**HIBADH – 3-hydroxyisobutyrate dehydrogenase, mitochondrial, Homo sapiens (entries 1 to 265 of 1060)**

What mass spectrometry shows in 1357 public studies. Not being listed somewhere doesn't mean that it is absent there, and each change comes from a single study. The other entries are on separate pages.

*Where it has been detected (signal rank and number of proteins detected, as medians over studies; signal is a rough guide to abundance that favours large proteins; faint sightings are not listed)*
- kidney tubulointerstitium — no. 170 of 6800 (1 study)
- retinal pigment epithelium — no. 180 of 7100 (1 study)
- primary hepatocytes — no. 230 of 4900 (3 studies, 220 to 260)
- left ventricle — no. 260 of 5000 (5 studies, 220 to 390)
- left atrium — no. 280 of 5300 (1 study)
- ABC-1 cells — no. 220 of 3300 (1 study)
- adrenal medulla — no. 200 of 2400 (1 study)
- adrenal gland — no. 340 of 6300 (3 studies, 320 to 450)
- right ventricle myocardium — no. 220 of 2600 (1 study)
- left ventricle myocardium — no. 230 of 2700 (3 studies, 150 to 880)
- hepatocyte spheroids — no. 270 of 3200 (3 studies, 250 to 300)
- prostate cancer organoids — no. 400 of 7100 (1 study)
- right atrium — no. 350 of 5200 (2 studies, 260 to 440)
- H4 cells — no. 350 of 5100 (1 study)
- cultured adipocytes — no. 390 of 6000 (1 study)
- kidney cortex — no. 350 of 4600 (2 studies, 170 to 520)
- choroid plexus organoids — no. 410 of 6300 (1 study)
- soleus muscle — no. 350 of 4700 (2 studies, 240 to 460)
- jejunal enterocytes — no. 400 of 6200 (1 study)
- myocardium — no. 280 of 2800 (1 study)
- hepatocytes — no. 320 of 3500 (7 studies, 220 to 420)
- MDA-MB-415 cells — no. 340 of 4000 (1 study)
- LGG275 astrocytoma cells — no. 390 of 5300 (1 study)
- right atrial appendage — no. 340 of 3900 (1 study)
- heart left ventricle — no. 310 of 3100 (5 studies, 170 to 520)
- epithelial cells — no. 300 of 2900 (1 study)
- MUTZ-3 cells — no. 370 of 4200 (1 study)
- heart — no. 300 of 2800 (5 studies, 250 to 610)
- adipocytes — no. 360 of 3700 (2 studies, 340 to 380)
- iris — no. 310 of 2800 (1 study)
- chorionic villi — no. 210 of 1100 (2 studies, 110 to 300)
- kidney — no. 320 of 2700 (10 studies, middle half 190 to 460)
- pancreatic cancer cell lines — no. 370 of 3500 (1 study)
- interventricular septum — no. 470 of 5400 (1 study)
- HCA2 fibroblasts — no. 290 of 2000 (1 study)
- liver — no. 460 of 4700 (21 studies, middle half 360 to 730)
- liver metastasis — no. 570 of 7000 (1 study)
- kidney tubules — no. 490 of 5000 (1 study)
- skin tumor — no. 570 of 6500 (1 study)
- placental villi (Homo sapiens with Zika virus) — no. 400 of 3200 (1 study)
- HepaRG cells — no. 340 of 2200 (3 studies, 220 to 360)
- AsPC-1 cells — no. 470 of 4000 (3 studies, 430 to 520)
- myospheres — no. 370 of 2500 (1 study)
- MD55A3 cells — no. 680 of 7700 (1 study)
- occipital artery — no. 520 of 4200 (1 study)
- patient-derived tumoroids — no. 660 of 6600 (1 study)
- HCC1937 cells — no. 530 of 4100 (1 study)
- skeletal muscle — no. 380 of 2100 (17 studies, middle half 280 to 450)
- LP-1 cells — no. 750 of 8100 (1 study)
- placental villi — no. 480 of 3200 (1 study)
- jejunal mucosa — no. 680 of 6400 (1 study)
- Calu-3 cells — no. 740 of 7400 (2 studies, 550 to 930)
- left atrial appendage — no. 400 of 2200 (1 study)
- jejunal enteroids — no. 720 of 6700 (1 study)
- placenta — no. 350 of 1600 (3 studies, 310 to 530)
- skeletal muscle fibers — no. 440 of 2400 (5 studies, 260 to 500)
- Huh1 cells — no. 690 of 5900 (2 studies, 650 to 730)
- diffuse intrinsic pontine glioma cells — no. 460 of 2600 (1 study)
- EBC-1 cells — no. 640 of 5000 (2 studies, 230 to 1100)
- lung adenocarcinoma cells — no. 770 of 7100 (2 studies, 540 to 1000)
- BT40 cells — no. 630 of 4600 (1 study)
- exocrine pancreas — no. 710 of 5800 (2 studies, 310 to 1100)
- RC-K8 cells — no. 830 of 7800 (1 study)
- BT-474 cells — no. 720 of 5800 (4 studies, 510 to 950)
- Calu-3 cells (Homo sapiens with Severe acute respiratory syndrome coronavirus 2) — no. 810 of 7400 (4 studies, 480 to 1700)
- type 1 skeletal muscle fibers — no. 410 of 1900 (1 study)
- VCaP cells — no. 750 of 6300 (2 studies, 700 to 800)
- NCI-H292 cells — no. 430 of 2000 (1 study)
- thoracic aorta — no. 790 of 6800 (1 study)
- proximal tubular epithelial cells — no. 770 of 6400 (1 study)
- temporal artery — no. 620 of 4200 (1 study)
- breast — no. 630 of 4200 (4 studies, 500 to 2400)
- patient-derived glioblastoma cells — no. 620 of 4100 (1 study)
- mitral valve — no. 530 of 3000 (1 study)
- hepatocyte-like cells — no. 560 of 3300 (1 study)
- intestinal organoid monolayers (Homo sapiens with microbial community) — no. 780 of 6300 (1 study)
- type 2 skeletal muscle fibers — no. 430 of 1900 (1 study)
- HepAD38 cells — no. 660 of 4400 (1 study)
- T47D cells — no. 660 of 4300 (8 studies, middle half 570 to 740)
- induced hepatocytes — no. 780 of 5900 (1 study)
- LNCaP cells — no. 710 of 5000 (8 studies, middle half 660 to 1000)
- Panc 10.05 cells — no. 760 of 5500 (1 study)
- muscle-tendon tissue — no. 580 of 3000 (1 study)
- valve interstitial cells — no. 930 of 7600 (1 study)
- HBLAK cells — no. 530 of 2400 (1 study)
- brown adipocytes — no. 600 of 3100 (1 study)
- skin-derived mast cells — no. 690 of 4100 (1 study)
- SUIT-2.028 cells — no. 460 of 1700 (1 study)
- cardiac microtissue — no. 630 of 3300 (1 study)
- SK-MEL-239 cells — no. 750 of 4700 (1 study)
- 22Rv1 cells — no. 780 of 5100 (9 studies, middle half 620 to 1200)
- RH36 cells — no. 720 of 4300 (1 study)
- dorsolateral prefrontal cortex — no. 590 of 2800 (1 study)
- paraganglioma — no. 650 of 3500 (1 study)
- thyroid gland — no. 700 of 4000 (3 studies, 410 to 1100)
- BT-20 cells — no. 880 of 6000 (2 studies, 330 to 1400)
- medulla oblongata — no. 610 of 2900 (1 study)
- cerebellum — no. 700 of 3700 (5 studies, 260 to 1300)
- BxPC-3 cells — no. 660 of 3400 (2 studies)
- HCCLM3 cells — no. 870 of 5800 (1 study)
- prostate cancer cells — no. 960 of 7100 (3 studies, 900 to 1400)
- prostate tumor orthograft (Homo sapiens with Mus musculus) — no. 620 of 3000 (1 study)
- mobilized peripheral blood CD34+ cells — no. 1000 of 8300 (1 study)
- anterior lens capsule — no. 860 of 5500 (1 study)
- HFFF-TERT fibroblasts (Homo sapiens with human cytomegalovirus) — no. 890 of 5800 (1 study)
- motor cortex — no. 650 of 3000 (1 study)
- pheochromocytoma cells — no. 710 of 3600 (1 study)
- NCI-H660 cells — no. 1200 of 9500 (1 study)
- tubulointerstitium — no. 430 of 1300 (1 study)
- colorectal cancer organoids — no. 810 of 4600 (4 studies, 460 to 2300)
- leukemic stem/progenitor cells — no. 1100 of 7800 (1 study)
- craniopharyngioma — no. 720 of 3600 (1 study)
- HaCaT cells — no. 760 of 3900 (7 studies, 360 to 1300)
- parietal cortex — no. 740 of 3700 (1 study)
- gingival epithelial cells — no. 410 of 1100 (1 study)
- iPSC-derived dopaminergic neurons — no. 1100 of 8800 (1 study)
- mammary xenograft tumor (Homo sapiens with Mus musculus) — no. 1100 of 8100 (1 study)
- endometrium — no. 770 of 4000 (1 study)
- subcutaneous adipose tissue — no. 680 of 3100 (4 studies, 310 to 1200)
- intestinal epithelial cell monolayers — no. 910 of 5500 (1 study)
- peripheral blood AML blasts — no. 920 of 5500 (1 study)
- iPSC-derived retinal pigment epithelium — no. 1100 of 7600 (1 study)
- colon submucosa/wall — no. 680 of 3000 (1 study)
- iPSC-derived cardiomyocytes — no. 860 of 4600 (8 studies, middle half 700 to 1200)
- cholangiocytes — no. 1100 of 7500 (1 study)
- SK-MEL-28 cells — no. 1100 of 7000 (2 studies, 880 to 1200)
- cervical squamous cell carcinoma cells — no. 1000 of 6300 (1 study)
- skull bone marrow — no. 840 of 4300 (1 study)
- amygdala — no. 530 of 1700 (1 study)
- testicular peritubular cells — no. 650 of 2600 (2 studies, 600 to 690)
- Tig120 fibroblasts — no. 750 of 3500 (1 study)
- intrahepatic cholangiocarcinoma cell lines — no. 660 of 2700 (1 study)
- honeycomb cyst airway — no. 760 of 3500 (1 study)
- iPSC-derived astrocytes — no. 1100 of 6800 (4 studies, 400 to 1600)
- differentiated neurons — no. 730 of 3200 (1 study)
- small airway — no. 660 of 2600 (1 study)
- microglia — no. 1100 of 7200 (1 study)
- premotor cortex — no. 790 of 3700 (1 study)
- NCI-H2030 cells — no. 970 of 5600 (2 studies, 550 to 1400)
- prefrontal cortex — no. 930 of 5100 (2 studies, 570 to 1300)
- coronary artery endothelial cells — no. 820 of 3900 (4 studies, 490 to 1900)
- bone marrow mesenchymal stromal cells — no. 910 of 4800 (2 studies, 580 to 1200)
- RERF-LC-KJ cells — no. 750 of 3300 (1 study)
- NCI-H1975 cells — no. 970 of 5500 (2 studies, 800 to 1100)
- SK-BR-3 cells — no. 980 of 5600 (3 studies, 800 to 1100)
- acute myeloid leukemia cells — no. 860 of 4300 (1 study)
- JJN-3 cells — no. 1200 of 8400 (1 study)
- synovial fibroblasts — no. 840 of 4100 (2 studies, 800 to 880)
- iPSC-derived macrophages — no. 890 of 4500 (4 studies, 540 to 1200)
- HSC-6 cells — no. 750 of 3200 (1 study)
- AML blasts — no. 1000 of 5800 (2 studies, 660 to 1400)
- occipital cortex — no. 820 of 3800 (1 study)
- SGBS preadipocytes — no. 680 of 2600 (1 study)
- granulosa cells — no. 840 of 4000 (4 studies, 680 to 1500)
- OMM2.5 cells — no. 780 of 3400 (1 study)
- H292 cells — no. 550 of 1700 (1 study)
- hCMEC/D3 cells — no. 1000 of 5500 (2 studies, 610 to 1400)
- skeletal muscle myotubes — no. 800 of 3400 (2 studies, 470 to 1100)
- ovarian tumor — no. 1200 of 7300 (3 studies, 1000 to 1300)
- C3A cells — no. 800 of 3400 (1 study)
- A549 cells (Homo sapiens with Human adenovirus C serotype 5) — no. 1000 of 5600 (1 study)
- gastric cancer cell lines — no. 1200 of 7500 (1 study)
- cardiac organoids — no. 1000 of 5200 (2 studies, 830 to 1200)
- visceral adipose tissue — no. 660 of 2300 (3 studies, 290 to 680)
- hepatic progenitor cells — no. 810 of 3400 (1 study)
- stem cell-derived cardiomyocyte aggregates — no. 880 of 4000 (1 study)
- DKFZ-BT66 cells — no. 1100 of 5700 (1 study)
- pancreas — no. 840 of 3600 (6 studies, 710 to 1100)
- enteroids — no. 1100 of 6300 (1 study)
- stem cell-derived islets — no. 960 of 4700 (1 study)
- liver spheroids — no. 860 of 3700 (2 studies, 370 to 1300)
- 1411H cells — no. 640 of 2100 (1 study)
- GAMG cells — no. 1200 of 7000 (2 studies, 790 to 1600)
- cerebellar cortex — no. 550 of 1500 (1 study)
- gingival fibroblasts (Homo sapiens with Human alphaherpesvirus 1) — no. 1000 of 5200 (1 study)
- white matter — no. 850 of 3600 (3 studies, 850 to 1400)
- retina — no. 910 of 4100 (2 studies, 470 to 1400)
- HepG2 cells — no. 1100 of 5800 (21 studies, middle half 970 to 1300)
- UPMM2 cells — no. 780 of 3000 (1 study)
- OMM2.3 cells — no. 820 of 3300 (1 study)
- dental pulp — no. 420 of 870 (1 study)
- UPMM3 cells — no. 820 of 3200 (1 study)
- PC-3 cells — no. 1100 of 5800 (10 studies, middle half 900 to 1200)
- naive T cells — no. 1100 of 5400 (1 study)
- NUGC cells — no. 690 of 2200 (1 study)
- Caco-2 cells — no. 1000 of 4900 (6 studies, 220 to 2400)
- low-grade serous ovarian carcinoma cell lines — no. 1100 of 5500 (1 study)
- bone marrow mesenchymal stem cells — no. 920 of 4000 (3 studies, 760 to 3600)
- colorectal tumor — no. 930 of 4000 (5 studies, 750 to 1100)
- glioblastoma stem cells — no. 790 of 2900 (2 studies, 600 to 990)
- SaOS-2 cells — no. 1100 of 5400 (2 studies, 540 to 1600)
- VL-17A cells — no. 1100 of 6100 (1 study)
- lung tumor — no. 1000 of 4700 (5 studies, 760 to 1500)
- articular chondrocytes — no. 1300 of 7200 (1 study)
- DKFZ-BT40 cells — no. 1100 of 5600 (1 study)
- AML cells — no. 1100 of 5800 (4 studies, 380 to 3400)
- endometrial stromal cells — no. 530 of 1300 (1 study)
- HPAF-II cells — no. 770 of 2700 (3 studies, 520 to 870)
- BJ fibroblasts — no. 740 of 2500 (1 study)
- SK-OV-3 cells — no. 930 of 3900 (5 studies, 510 to 1200)
- LS174T cells — no. 1200 of 6000 (1 study)
- kidney organoids — no. 930 of 3800 (2 studies, 710 to 1100)
- lung microvascular endothelial cells — no. 1000 of 4600 (1 study)
- prostate — no. 760 of 2500 (3 studies, 720 to 1300)
- OPM-2 cells — no. 1400 of 8100 (1 study)
- organotypic epidermis — no. 1200 of 6700 (1 study)
- iPSC-derived microglia — no. 1200 of 6500 (3 studies, 330 to 2100)
- cultured breast cell line — no. 1300 of 6900 (1 study)
- SF188 cells — no. 810 of 2800 (1 study)
- medulloblastoma — no. 1300 of 7700 (2 studies, 1100 to 1600)
- LM3 cells — no. 1100 of 5300 (1 study)
- myotubes — no. 770 of 2500 (3 studies, 700 to 1100)
- KURAMOCHI cells — no. 1100 of 5100 (1 study)
- substantia nigra — no. 1100 of 4800 (3 studies, 490 to 1100)
- colorectal adenoma — no. 1100 of 5200 (2 studies, 950 to 1300)
- MOLM-13 cells — no. 1200 of 5800 (3 studies, 1100 to 2800)
- peripheral blood leukocytes — no. 990 of 4100 (1 study)
- memory T cells — no. 1200 of 5500 (1 study)
- frontal cortex — no. 940 of 3700 (5 studies, 730 to 1200)
- colon goblet cells — no. 1300 of 6800 (1 study)
- OE19 cells — no. 890 of 3200 (1 study)
- SW1990 cells — no. 1300 of 7000 (1 study)
- RD cells — no. 1400 of 7700 (2 studies, 1100 to 1700)
- high-grade glioma — no. 1100 of 4600 (1 study)
- LS180 cells — no. 1600 of 11000 (1 study)
- glomerulus — no. 850 of 2900 (2 studies, 710 to 1000)
- lentoid bodies — no. 1500 of 8700 (1 study)
- dermal fibroblasts — no. 1200 of 5300 (10 studies, middle half 950 to 1400)
- A549-hACE2 cells — no. 1300 of 6700 (1 study)
- A549 cells (Homo sapiens with Influenza A virus) — no. 1300 of 7100 (4 studies, 960 to 2800)
- thyroid — no. 710 of 1900 (3 studies, 310 to 1300)
- HaCaT cells (Homo sapiens with Human alphaherpesvirus 1) — no. 1200 of 5800 (1 study)
- CD34+ hematopoietic stem/progenitor cells — no. 1300 of 7000 (1 study)
- iPSC-derived endothelial cells — no. 1300 of 6700 (1 study)
- COR-L24 cells — no. 1500 of 8500 (1 study)
- brain — no. 1100 of 4900 (4 studies, 500 to 1200)
- HFF-1 cells (Homo sapiens with Human betaherpesvirus 5) — no. 1200 of 5100 (1 study)
- NUGC-4 cells — no. 780 of 2300 (1 study)
- SK-N-SH cells — no. 940 of 3300 (1 study)
- N/TERT-1 keratinocytes — no. 1400 of 6900 (1 study)
- MIA PaCa-2 cells — no. 1200 of 5000 (12 studies, middle half 1000 to 1400)
- pericytes (Homo sapiens with Severe acute respiratory syndrome coronavirus 2) — no. 1300 of 6500 (1 study)
- GSC456 glioblastoma stem cells — no. 1400 of 7000 (1 study)
- monocyte-derived macrophages — no. 1100 of 4300 (9 studies, middle half 870 to 1500)
- CuFi-5 cells — no. 1000 of 3700 (1 study)
- femoral artery — no. 1000 of 3600 (1 study)
- cerebral cortex — no. 1200 of 5500 (5 studies, 990 to 2300)
- sperm — no. 850 of 2600 (9 studies, middle half 400 to 900)
- skin fibroblasts — no. 1100 of 4100 (9 studies, middle half 660 to 1400)
- AMO-1 cells — no. 1200 of 5300 (1 study)
- A549-hACE2 cells (Homo sapiens with Severe acute respiratory syndrome coronavirus 2) — no. 1400 of 6700 (1 study)
- RMG-1 cells — no. 840 of 2500 (1 study)
- HMC3 cells — no. 1500 of 8100 (2 studies, 1400 to 1600)
- fibroblasts (Homo sapiens with human cytomegalovirus) — no. 1400 of 6600 (1 study)
- ARPE-19 cells — no. 1400 of 6600 (2 studies, 1000 to 1700)
- A549 cells — no. 1300 of 6200 (29 studies, middle half 900 to 1700)
- MDA-MB-468 cells — no. 1300 of 5600 (5 studies, 840 to 1900)
- MCF-7 cells — no. 1100 of 4400 (32 studies, middle half 850 to 1500)
- pancreatic stellate cells — no. 870 of 2600 (2 studies, 450 to 1300)
- WM-266-4 cells — no. 840 of 2500 (1 study)
- urinary bladder — no. 1100 of 4600 (1 study)
- olfactory neuroepithelial cells — no. 920 of 2900 (1 study)
- breast tumor — no. 1100 of 4100 (7 studies, 410 to 2400)
- fibroblasts (Homo sapiens with Human betaherpesvirus 5) — no. 1400 of 6900 (1 study)
- colon organoids — no. 990 of 3300 (3 studies, 980 to 1600)